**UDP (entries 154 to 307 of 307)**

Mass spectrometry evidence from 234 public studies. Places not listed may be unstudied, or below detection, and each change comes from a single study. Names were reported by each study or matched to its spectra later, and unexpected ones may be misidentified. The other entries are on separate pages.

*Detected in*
- tumor-infiltrating neutrophils (Mus musculus) | 1 study
- intestinal epithelial cells (Mus musculus) | 1 study
- Fh1fl/fl cells (Mus musculus) | 1 study
- Fh1-/- cells (Mus musculus) | 1 study
- kidney epithelial cells (Mus musculus) | 1 study
- cerebral cortex (Mus musculus) | 1 study
- mesenchymal stem cells (Mus musculus) | 1 study
- spleen B cells (Mus musculus) | 1 study
- tumor-associated myeloid cells (Mus musculus) | 1 study
- blood CD8+ T cells (Mus musculus) | 1 study
- spleen and lymph node CD8+ T cells (Mus musculus) | 1 study
- choroid plexus (Mus musculus) | 1 study
- spleen macrophages (Mus musculus) | 1 study
- liver macrophages (Mus musculus) | 1 study
- dorsal root ganglion (Mus musculus) | 1 study
- KPC FC1245 cells (Mus musculus) | 1 study
- Panc02 cells (Mus musculus) | 1 study
- fetal brain (Mus musculus) | 1 study
- fetal heart (Mus musculus) | 1 study
- fetal liver (Mus musculus) | 1 study
- MEL cells (Mus musculus) | 1 study
- erythroid progenitor cells (Mus musculus) | 1 study
- small intestine (Mus musculus) | 1 study
- colon mucosa (Mus musculus) | 1 study
- CAR-T cells (Mus musculus) | 1 study
- pancreas (Mus musculus) | 1 study
- thymus (Mus musculus) | 1 study
- tongue (Mus musculus) | 1 study
- bladder (Mus musculus) | 1 study
- microglia (Mus musculus) | 1 study
- gastrocnemius muscle (Mus musculus) | 1 study
- extensor digitorum longus muscle (Mus musculus) | 1 study
- soleus muscle (Mus musculus) | 1 study
- lung tumor-derived cell lines (Mus musculus) | 1 study
- 3T3-L1 cells (Mus musculus) | 1 study
- natural killer cells (Mus musculus) | 1 study
- astrocytes (Mus musculus) | 1 study
- small cell lung cancer cells (Mus musculus) | 1 study
- rumen fluid (Ovis aries) | 1 study
- cultured cells (Plasmodium falciparum) | 1 study
- infected red blood cells (Plasmodium falciparum) | 1 study
- cultured cells (Porphyromonas gingivalis) | 1 study
- fruit (Prunus armeniaca) | 1 study
- renal medulla (Rattus norvegicus) | 1 study
- gastrocnemius muscle (Rattus norvegicus) | 1 study
- heart (Rattus norvegicus) | 1 study
- white adipose tissue (Rattus norvegicus) | 1 study
- hippocampus (Rattus norvegicus) | 1 study
- kidney (Rattus norvegicus) | 1 study
- brown adipose tissue (Rattus norvegicus) | 1 study
- right atrium (Rattus norvegicus) | 1 study
- cultured cells (Salmonella enterica) | 1 study
- adult female worms (Schistosoma mansoni) | 1 study
- cultured cells (Streptococcus gordonii) | 1 study
- cultured cells (Streptococcus mutans) | 1 study
- cultured cells (Streptococcus oralis) | 1 study
- blood plasma (Sus scrofa) | 1 study
- cultured cells (Trypanosoma brucei brucei) | 1 study
- kernel (Zea mays) | 1 study
- endosperm (Zea mays) | 1 study
- small intestine contents (microbial community with Mus musculus) | 1 study
- cecal contents (microbial community with Mus musculus) | 1 study
- cecal microbiota (microbial community) | 1 study
- feces (microbial community with Mus musculus) | 1 study
- lake water column (microbial community) | 1 study

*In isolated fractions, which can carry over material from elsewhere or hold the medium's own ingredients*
- egg, polar extract (Apis mellifera) | 1 study
- lymphoblastoid cell lines, culture medium (Homo sapiens) | 1 study
- heart interstitial fluid, interstitial fluid (Mus musculus) | 1 study
- kidney interstitial fluid, interstitial fluid (Mus musculus) | 1 study
- liver interstitial fluid, interstitial fluid (Mus musculus) | 1 study
- mesenchymal stem cells, cytosol (Mus musculus) | 1 study
- mesenchymal stem cells, mitochondria (Mus musculus) | 1 study
- cultured cells, culture medium (Veillonella parvula) | 1 study
- reactor water, culture medium (microbial community) | 1 study

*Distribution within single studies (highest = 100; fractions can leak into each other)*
- Mus musculus: heart 100, liver 94, lung 78, kidney 20
- Mus musculus: liver interstitial fluid interstitial fluid 100, heart interstitial fluid interstitial fluid 25, kidney interstitial fluid interstitial fluid 10, lung interstitial fluid interstitial fluid 2

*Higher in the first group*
- MDI differentiation day 2 vs undifferentiated — mouse 3T3-L1 cells — 2.9-fold (n=3)
- day 7 of differentiation vs day 0, control siRNA — mouse 3T3-L1 cells — 2.1-fold (n=3)
- IL-4 (20 ng/ml, 16 h) vs untreated, in wild-type — bone marrow-derived macrophages from C57BL/6J mice — 1.7-fold (n=4)
- GOT1 knockout vs wild type, in serine-free medium — activated CD8+ T cells from mouse spleen and lymph nodes, cultured in vitro — 1.6-fold (n=3)
- MIPS15 (1 µM, 5 h) vs DMSO — cultured bloodstream-form Trypanosoma brucei brucei strain 427 cells — 1.6-fold (n=4)
- 4 h after SAM withdrawal vs 0 h — SAM1 SAM2 double-knockout Saccharomyces cerevisiae cells (CEN.PK) — 1.9-fold (n=3)
- 6 h after SAM withdrawal vs 0 h — SAM1 SAM2 double-knockout Saccharomyces cerevisiae cells (CEN.PK) — 2.4-fold (n=3)
- 15 h after SAM withdrawal vs 0 h — SAM1 SAM2 double-knockout Saccharomyces cerevisiae cells (CEN.PK) — 3.2-fold (n=3)
- DON vs untreated — HY19636 mouse pancreatic ductal adenocarcinoma cells — 2.5-fold (n=3)
- DRP-104 vs untreated — HY19636 mouse pancreatic ductal adenocarcinoma cells — 2.4-fold (n=3)
- MMV019721 (10x IC50, 2.5 h) vs untreated — magnetically enriched Plasmodium falciparum 3D7-infected human red blood cells in culture — 1.7-fold (n=6)
- MLN0128 (10x IC50, 2.5 h) vs untreated — MACS-purified trophozoite-stage Plasmodium falciparum 3D7-infected human red blood cells — 2-fold (n=3)
- halofuginone (10x IC50, 2.5 h) vs no drug — purified 3D7 Plasmodium falciparum-infected human red blood cells — 1.8-fold (n=3)
- MMV1081413 (10x IC50, 2.5 h) vs no drug — purified 3D7 Plasmodium falciparum-infected human red blood cells — 2.2-fold (n=3)
- MMV1091186 (10x IC50, 2.5 h) vs no drug — purified 3D7 Plasmodium falciparum-infected human red blood cells — 1.6-fold (n=3)
- MMV1578884 (10x IC50, 2.5 h) vs no drug — purified 3D7 Plasmodium falciparum-infected human red blood cells — 1.6-fold (n=3)
- 24-month-old vs 3-month-old — liver of male C57BL/6NCrl mice — 1.6-fold (n=7)
- p38 gamma knockdown vs scrambled control — human MDA-MB-231 breast cancer cells — 2.4-fold (n=10)
- BCS plus copper chloride vs BCS alone — human NALM6 leukemia cells — 1.6-fold (n=3)
- red-eye pupae vs prepupae — whole pupae of the alfalfa leafcutting bee Megachile rotundata — 6.2-fold (n=20)
- BCS vs vehicle — human REH leukemia cells — 2.6-fold (n=3)
- 25 min ischemia with 30 min reperfusion vs non-ischemic control — right atrial tissue of ex vivo Langendorff-perfused rat hearts — 2.4-fold (n=3)
- BCS with CuCl2 rescue vs BCS alone — human SEM leukemia cells — 2.5-fold (n=3)
- pyruvate and uridine supplementation vs none, both with 50 uM BCS — human SEM leukemia cells — 2.3-fold (n=3)
- pyruvate and uridine vs vehicle — human SEM leukemia cells — 1.7-fold (n=3)
- pyruvate and uridine vs vehicle, in control sgRNA cells — human SEM leukemia cells expressing Cas9 and a control intergenic sgRNA — 1.8-fold (n=3)
- pyruvate and uridine vs vehicle, in SLC31A1 knockout cells — human SEM leukemia cells expressing Cas9 and an SLC31A1-targeting sgRNA — 1.9-fold (n=3)
- BCS with inosine and uridine vs BCS alone — human SEM leukemia cells — 3-fold (n=3)
- inosine and uridine vs vehicle — human SEM leukemia cells — 2.1-fold (n=3)

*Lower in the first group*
- MDI differentiation day 8 vs undifferentiated — mouse 3T3-L1 cells — 1.8-fold (n=3)
- vemurafenib-resistant vs parental — human A375 melanoma cells — 2-fold (n=4)
- 5 uM Fasnall vs untreated — human BT-474 breast cancer cells (intracellular metabolites) — 2.6-fold (n=3)
- 40 uM Fasnall vs untreated — human BT-474 breast cancer cells (intracellular metabolites) — 5-fold (n=3)
- G6pd knockout vs G6pd control — activated splenic naive CD8+ T cells from male C57BL/6J mice, cultured with anti-CD3, anti-CD28 and IL-2 for 24 h — 97-fold (n=3)
- Pgd knockout vs Pgd flox/flox control — activated splenic CD8+ T cells from mice, cultured 24 h with anti-CD3, anti-CD28 and IL-2 — 3.1-fold (n=3)
- RBP42 knockdown (2 days) vs wild type — bloodstream-form Trypanosoma brucei brucei RBP42Ty1 conditional knockdown cells — 2.5-fold (n=4)
- histone H3 H113N mutant vs wild type — Saccharomyces cerevisiae cells grown in synthetic complete medium — 1.9-fold (n=5)
- 0.15 mM MnCl2 vs untreated — Bacillus subtilis mneP mneS mutant cells grown in LB — 2.2-fold (n=3)
- 0.15 mM MnCl2 for 60 min vs untreated, mneP mneS deletion — Bacillus subtilis CU1065 cells grown in LB — 1.6-fold (n=3)
- SHIN1 (48 h) vs vehicle — lineage-depleted erythroid progenitor cells from E14.5 mouse fetal liver, expanded in culture — 2.3-fold (n=3)
- 24-month-old vs 3-month-old — heart of male C57BL/6NCrl mice — 1.8-fold (n=7)
- BAY 2402234 vs DMSO, in empty-vector cells — human HOG oligodendroglioma cells expressing empty vector — 13-fold (n=8)
- BAY 2402234 vs DMSO, in IDH1 R132H cells — human HOG oligodendroglioma cells expressing IDH1 R132H — 12-fold (n=8)
- atovaquone (10x IC50, 2.5 h) vs untreated — MACS-purified trophozoite-stage Plasmodium falciparum-infected red blood cells from culture — 1.6-fold (n=3)
- CK-2-68 (10x IC50, 2.5 h) vs untreated — MACS-purified trophozoite-stage Plasmodium falciparum-infected red blood cells from culture — 2.4-fold (n=3)
- atovaquone (10x IC50, 2.5 h) vs untreated — MACS-purified trophozoite-stage Plasmodium falciparum 3D7-infected human red blood cells — 2.1-fold (n=3)
- atovaquone vs DMSO — magnet-purified trophozoite-stage Plasmodium falciparum 3D7-infected human red blood cells — 4.2-fold (n=4)
- atovaquone (10x IC50, 2.5 h) vs no drug — magnetically purified Plasmodium falciparum 3D7-infected red blood cells — 2.1-fold (n=3)
- atovaquone (10x IC50, 2.5 h) vs no drug — MACS-purified trophozoite-stage Plasmodium falciparum 3D7 infected red blood cells — 1.8-fold (n=3)
- atovaquone (10 nM, 2.5 h) vs DMSO — magnet-purified Plasmodium falciparum 3D7-infected human red blood cells — 2.6-fold (n=3, technical repeats)
- tadalafil analogue compound 19 (10x IC50, 2.5 h) vs DMSO — magnet-purified Plasmodium falciparum 3D7-infected human red blood cells — 2.7-fold (n=3, technical repeats)
- Dars2 knockout vs control, both Dars2 fl/fl mice given tamoxifen — intestinal epithelial cells from the proximal small intestine of adult Dars2 fl/fl mice — 1.6-fold (n=8)
- inosine vs vehicle, in 100 nM folic acid — human K562 cells — 2.2-fold (n=3)
- Fh1 knockout vs Fh1 floxed, both with Cas9 only — Fh1 floxed mouse kidney epithelial cells expressing Cas9 — 1.6-fold (n=3)
- olaparib-resistant (T320) vs drug-naive parental, both off drug — human Kuramochi ovarian cancer cells adapted to 320 uM olaparib vs human Kuramochi ovarian cancer cells, drug-naive parental — 1.9-fold (n=3)
- ischemic cardiomyopathy vs donor, males — left ventricular myocardium of human hearts — 2-fold (n=7)
- 100 nM OT82 vs untreated — human MDS-L myelodysplastic syndrome cells — 1.9-fold (n=4)
- inosine vs vehicle, both in 2,000 nM folic acid — mouse erythroleukemia (MEL) cells — 2.2-fold (n=3)
- inosine vs vehicle, both in 100 nM folic acid — mouse erythroleukemia (MEL) cells — 2.2-fold (n=3)
- AICAR (500 nM) vs vehicle, both in 2000 nM folic acid — mouse erythroleukemia (MEL) cells — 2.9-fold (n=3)
- GF109203X vs vehicle, both at 100 nM folic acid — mouse erythroleukemia (MEL) cells — 1.7-fold (n=4)
- maturity period vs expansion period — mother bulbs of field-grown Corydalis yanhusuo — 2-fold (n=3)
- BCS vs vehicle — human NALM6 leukemia cells — 5.8-fold (n=3)
- BCS vs vehicle — human NALM6 leukemia cells — 1.6-fold (n=3)
- melanized pupae vs red-eye pupae — whole pupae of the alfalfa leafcutting bee Megachile rotundata — 2.2-fold (n=20)
- compound C6 deubiquitinase inhibitor vs DMSO vehicle — mouse RAW macrophage cells — 1.6-fold (n=5)
- BCS plus copper chloride vs BCS alone — human REH leukemia cells — 3.2-fold (n=3)
- BCS vs vehicle — human SEM leukemia cells — 3.3-fold (n=3)
- PLX4720 (8 µM, 24 h) vs DMSO — human SKMEL5 subclone SC10 melanoma cells (BRAF-mutated, PLX4720-insensitive) — 2.6-fold (n=5)
- ASCL1-high neuroendocrine floaters vs ASCL1-low non-neuroendocrine stickers — small cell lung cancer cells derived from Rb1/Trp53 floxed (RP) mouse tumours — 1.9-fold (n=10)
- maturity period vs expansion period — son bulbs of field-grown Corydalis yanhusuo — 2.6-fold (n=3)
- HbbTh3/+ beta-thalassemia model vs wild type — spleen of aged C57BL/6 mice — 1.8-fold (n=9)
- PLX4720 (8 µM, 24 h) vs DMSO — human WM88 melanoma cells (BRAF-mutated, PLX4720-sensitive) — 3.5-fold (n=5)

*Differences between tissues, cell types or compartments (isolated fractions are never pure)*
- kidney vs liver — Mus musculus — 2.4-fold lower (n=3)
- kidney vs heart — Mus musculus — 5.1-fold lower (n=8)
- kidney vs heart interstitial fluid — Mus musculus interstitial fluid — 3.4-fold lower (n=8)
- liver vs heart interstitial fluid — Mus musculus interstitial fluid — 2.5-fold higher (n=8)
- lung vs heart interstitial fluid — Mus musculus interstitial fluid — 6.6-fold lower (n=8)